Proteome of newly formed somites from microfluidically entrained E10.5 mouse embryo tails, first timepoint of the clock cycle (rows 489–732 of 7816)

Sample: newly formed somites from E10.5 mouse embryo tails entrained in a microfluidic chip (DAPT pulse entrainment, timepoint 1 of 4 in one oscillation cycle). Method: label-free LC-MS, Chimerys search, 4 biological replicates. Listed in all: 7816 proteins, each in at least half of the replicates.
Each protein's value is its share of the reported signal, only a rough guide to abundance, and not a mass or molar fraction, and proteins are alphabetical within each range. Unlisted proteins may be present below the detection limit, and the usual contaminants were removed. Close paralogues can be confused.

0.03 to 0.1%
gene	name
Abce1	ATP-binding cassette sub-family E member 1
Afdn	Afadin
Ahnak	AHNAK nucleoprotein (desmoyokin)
Aldh18a1	Putative uncharacterized protein
Aldh2	Aldehyde dehydrogenase, mitochondrial
Anp32b	Acidic leucine-rich nuclear phosphoprotein 32 family member B
Anxa2	Annexin A2
Anxa5	Annexin A5
Anxa6	Annexin
Arf1	ADP-ribosylation factor 1
Asap2	Arf-GAP with SH3 domain, ANK repeat and PH domain-containing protein 2
Asns	Asparagine synthetase [glutamine-hydrolyzing]
Banf1	Barrier-to-autointegration factor
Bub3	Mitotic checkpoint protein BUB3
Cand2	Cullin-associated NEDD8-dissociated protein 2
Capzb	Capping protein (Actin filament) muscle Z-line, beta
Cat	Catalase
Ccar2	Cell cycle and apoptosis regulator protein 2
Cdc37	Hsp90 co-chaperone Cdc37
Cdc5l	Cell division cycle 5-like protein
Clic4	Chloride intracellular channel protein 4
Cnn3	Calponin-3
Cox4i1	Cytochrome c oxidase subunit 4 isoform 1, mitochondrial
Crabp2	Cellular retinoic acid-binding protein 2
Ctnna1	Catenin alpha-1
Ctnnb1	Catenin beta-1
Ctps1	CTP synthase 1
Dek	Protein DEK
Dld	Dihydrolipoyl dehydrogenase, mitochondrial
Dnaja1	DnaJ homolog subfamily A member 1
Dnaja2	Putative uncharacterized protein
Dnmt3a	DNA (cytosine-5)-methyltransferase 3A
Dpp3	Dipeptidyl peptidase 3
Dpysl5	Dihydropyrimidinase-related protein 5
Dstn	Destrin
Dut	Deoxyuridine 5'-triphosphate nucleotidohydrolase
Echs1	Enoyl-CoA hydratase, mitochondrial
Eif3f	Eukaryotic translation initiation factor 3 subunit F
Eif3h	Eukaryotic translation initiation factor 3 subunit H
Eif3i	Eukaryotic translation initiation factor 3 subunit I
Eif3l	Eukaryotic translation initiation factor 3 subunit L
Eif4g2	Eukaryotic translation initiation factor 4 gamma 2
Eif4h	Putative uncharacterized protein
Eif5	Eukaryotic translation initiation factor 5
Etf1	Putative uncharacterized protein
Ezr	Ezrin
Farsb	Phenylalanine--tRNA ligase beta subunit
Ftl1	Ferritin
Fubp3	Far upstream element (FUSE)-binding protein 3
Hapln1	Hyaluronan and proteoglycan link protein 1
Hbb-bs	Beta-globin
Hdac1	Histone deacetylase
Hdgf	Hepatoma-derived growth factor
Hk2	Hexokinase-2
Hnrnpll	Heterogeneous nuclear ribonucleoprotein L-like
Hnrnpul2	Heterogeneous nuclear ribonucleoprotein U-like protein 2
Ktn1	Kinectin
Lig1	DNA ligase
Lmnb2	Lamin-B2
Lrp1	Low density lipoprotein receptor-related protein 1
Map4	Microtubule-associated protein 4
Marcks	Myristoylated alanine-rich C-kinase substrate
Marcksl1	MARCKS-related protein
Mat2a	S-adenosylmethionine synthase isoform type-2
Msh2	DNA mismatch repair protein Msh2
Mta1	Metastasis-associated protein MTA1 isoform 9
Myef2	Myelin expression factor 2
Ndufaf5	Arginine-hydroxylase NDUFAF5, mitochondrial
Ndufs1	NADH-ubiquinone oxidoreductase 75 kDa subunit, mitochondrial
Nup93	Nuclear pore complex protein Nup93
Oat	Ornithine aminotransferase, isoform CRA_b
Ogdh	2-oxoglutarate dehydrogenase complex component E1
Ogt	UDP-N-acetylglucosamine--peptide N-acetylglucosaminyltransferase 110 kDa subunit
Otub1	Ubiquitin thioesterase OTUB1
Pafah1b1	Platelet-activating factor acetylhydrolase IB subunit beta
Pdha1	Pyruvate dehydrogenase E1 component subunit alpha, somatic form, mitochondrial
Pds5b	Sister chromatid cohesion protein PDS5 homolog B
Pebp1	MCG7941, isoform CRA_f
Plec	Plectin 3
Prrc2c	Protein PRRC2C
Psma3	Proteasome subunit alpha type
Psma5	Proteasome subunit alpha type
Psmb6	Proteasome subunit beta type-6
Psmc4	26S proteasome regulatory subunit 6B
Psmd1	26S proteasome non-ATPase regulatory subunit 1
Psmd6	26S proteasome non-ATPase regulatory subunit 6
Puf60	Poly(U)-binding-splicing factor PUF60
Qtrt2	Queuine tRNA-ribosyltransferase accessory subunit 2
Rbm3	MCG116386, isoform CRA_a
Rbm39	RNA-binding protein 39
Rpl22l1	Ribosomal protein eL22-like 1
Rps29	Small ribosomal subunit protein uS14
Rrbp1	Ribosome-binding protein 1
Rsl1d1	Putative uncharacterized protein
Safb	Scaffold attachment factor B1
Sars	Serine--tRNA ligase, cytoplasmic
Septin9	Septin-9
Sf3a3	Splicing factor 3A subunit 3
Slc25a3	Putative uncharacterized protein
Smu1	WD40 repeat-containing protein SMU1
Son	Protein SON
Strap	Serine-threonine kinase receptor-associated protein
Sumo3	Small ubiquitin-related modifier 3
Tars1	Threonine--tRNA ligase 1, cytoplasmic
Tcerg1	MCG127945, isoform CRA_a
Thop1	Thimet oligopeptidase
Tmpo	Lamina-associated polypeptide 2, isoforms alpha/zeta
Tra2b	Transformer-2 protein homolog beta
Tuba1a	Tubulin alpha-1A chain
Tuba4a	Tubulin alpha chain
Txnrd1	Thioredoxin reductase 1, cytoplasmic
Uba2	SUMO-activating enzyme subunit 2
Usp5	Ubiquitinyl hydrolase 1
Vdac3-ps1	Uncharacterized protein
Wdhd1	WD repeat and HMG-box DNA-binding protein 1
Xpo1	Exportin-1
Yars	Tyrosine--tRNA ligase

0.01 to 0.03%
symbol	protein name
Abcf2	ATP-binding cassette sub-family F member 2
Actl6a	Actin-like 6A, isoform CRA_a
Ahsa1	Putative uncharacterized protein
Aimp1	Aminoacyl tRNA synthase complex-interacting multifunctional protein 1
Alyref	THO complex subunit 4
Apex1	DNA-(apurinic or apyrimidinic site) lyase
Api5	Putative uncharacterized protein
Arid1a	AT-rich interactive domain-containing protein 1A
Arpc2	Actin-related protein 2/3 complex subunit 2
Atp5pb	ATP synthase, H+ transporting, mitochondrial F0 complex, subunit b, isoform 1
Atp5po	ATP synthase peripheral stalk subunit OSCP, mitochondrial
Atp6v1a	V-type proton ATPase catalytic subunit A
Atxn10	Ataxin-10
Bclaf1	Bcl-2-associated transcription factor 1
Calu	Putative uncharacterized protein
Cbr1	Carbonyl reductase 1
Cdv3	Protein CDV3
Ckap5	Cytoskeleton-associated protein 5
Clic1	Chloride intracellular channel protein 1
Copb1	Coatomer subunit beta
Copg1	Coatomer subunit gamma-1
Cops4	COP9 (Constitutive photomorphogenic) homolog, subunit 4 (Arabidopsis thaliana)
Coro1c	Coronin
Crabp1	Cellular retinoic acid-binding protein 1
Csrp2	Cysteine and glycine-rich protein 2
Cttn	Src substrate cortactin
Cul1	Cullin-1
Dbn1	Putative uncharacterized protein
Ddah2	Putative hydrolase DDAH2
Ddx23	DEAD (Asp-Glu-Ala-Asp) box polypeptide 23
Ddx6	Probable ATP-dependent RNA helicase DDX6
Dhfr	Dihydrofolate reductase
Dnajc7	Putative uncharacterized protein
Dnm1l	Putative uncharacterized protein
Dock7	Dedicator of cytokinesis protein 7
Eif1a	Putative uncharacterized protein
Eif3g	Eukaryotic translation initiation factor 3 subunit G
Eif5a	Eukaryotic translation initiation factor 5A-1
Eif5b	Eukaryotic translation initiation factor 5B
Elob	Elongin-B
Esd	S-formylglutathione hydrolase
Etfa	Electron transfer flavoprotein subunit alpha, mitochondrial
Fbln1	Fibulin-1
Fdps	Farnesyl pyrophosphate synthase
Fen1	Flap endonuclease 1
Fkbp1a	Peptidyl-prolyl cis-trans isomerase FKBP1A
Fxr1	RNA-binding protein FXR1
G3bp2	Ras GTPase-activating protein-binding protein 2
Glud1	Glutamate dehydrogenase 1, mitochondrial
Gm20431	Predicted gene 20431
Got1	Aspartate aminotransferase, cytoplasmic
Gstp1	Glutathione S-transferase P 1
H2az2	Histone H2A
Hars	Histidine--tRNA ligase, cytoplasmic
Hp1bp3	Heterochromatin protein 1-binding protein 3
Idh3a	Isocitrate dehydrogenase
Ilf2	Putative uncharacterized protein
Ipo7	Importin-7
Iqgap1	Ras GTPase-activating-like protein IQGAP1
Itgb1	Integrin beta-1
Khdrbs1	KH domain-containing, RNA-binding, signal transduction-associated protein 1
Krt8	Keratin, type II cytoskeletal 8
Lama1	Laminin subunit alpha-1
Lamc1	Laminin subunit gamma-1
Lap3	Cytosol aminopeptidase
Lbr	Delta(14)-sterol reductase LBR
Macroh2a1	Core histone macro-H2A.1
Mapk1	Mitogen-activated protein kinase 1
Mapre1	Microtubule-associated protein, RP/EB family, member 1
Mars1	Methionine--tRNA ligase, cytoplasmic
Mdk	Putative uncharacterized protein
Mta2	Metastasis-associated protein MTA2
Mtap	S-methyl-5'-thioadenosine phosphorylase
Mtrex	Exosome RNA helicase MTR4
Nars1	Asparagine--tRNA ligase, cytoplasmic
Ncapd2	Condensin complex subunit 1
Nme1	Nucleoside diphosphate kinase A
Nolc1	Nucleolar and coiled-body phosphoprotein 1
Nop2	Probable 28S rRNA (cytosine-C(5))-methyltransferase
Nop58	Nucleolar protein 58
Nsun2	Uncharacterized protein
Nt5dc2	5'-nucleotidase domain containing 2
Nudt21	Cleavage and polyadenylation specificity factor subunit 5
Nup133	Nuclear pore complex protein Nup133
Nup155	Nucleoporin 155
Nup98	Nuclear pore complex protein Nup98-Nup96
Nutf2	Nuclear transport factor 2
Oxct1	Succinyl-CoA:3-ketoacid coenzyme A transferase 1, mitochondrial
Pnn	Pinin
Polr2a	DNA-directed RNA polymerase II subunit RPB1
Polr2b	DNA-directed RNA polymerase II subunit RPB2
Ppa1	Putative uncharacterized protein
Ppp2cb	Serine/threonine-protein phosphatase 2A catalytic subunit beta isoform
Prkcsh	Protein kinase C substrate 80K-H, isoform CRA_b
Prmt5	Protein arginine N-methyltransferase 5
Psma2	Proteasome subunit alpha type
Psmb2	Proteasome subunit beta type-2
Psmb3	Proteasome subunit beta type-3
Psmb5	Proteasome subunit beta type-5
Psmb7	Proteasome subunit beta type-7
Psmd4	Putative uncharacterized protein
Ptbp2	Polypyrimidine tract-binding protein 2
Rac1	Putative uncharacterized protein
Rad23b	UV excision repair protein RAD23 homolog B
Rbm25	RNA-binding protein 25
Rpa1	Replication protein A 70 kDa DNA-binding subunit
Sarnp	SAP domain-containing ribonucleoprotein
Sec31a	Protein transport protein Sec31A
Septin7	Septin-7
Sf1	Splicing factor 1
Slc25a5	ADP/ATP translocase 2
Smchd1	Structural maintenance of chromosomes flexible hinge domain-containing protein 1
Snw1	SNW domain-containing protein 1
Sub1	Activated RNA polymerase II transcriptional coactivator p15
Supt5h	Transcription elongation factor SPT5
Tcof1	Treacle protein
Tjp1	Tight junction protein ZO-1
Tln2	Talin-2
Tmed10	Transmembrane emp24 domain-containing protein 10
Tpx2	Targeting protein for Xklp2
Txndc5	Thioredoxin domain-containing protein 5
Txnl1	Putative uncharacterized protein
Ubfd1	Ubiquitin domain-containing protein UBFD1
Ubr4	E3 ubiquitin-protein ligase UBR4
Ubtf	Nucleolar transcription factor 1
Uggt1	UDP-glucose:glycoprotein glucosyltransferase 1
Uhrf1	E3 ubiquitin-protein ligase UHRF1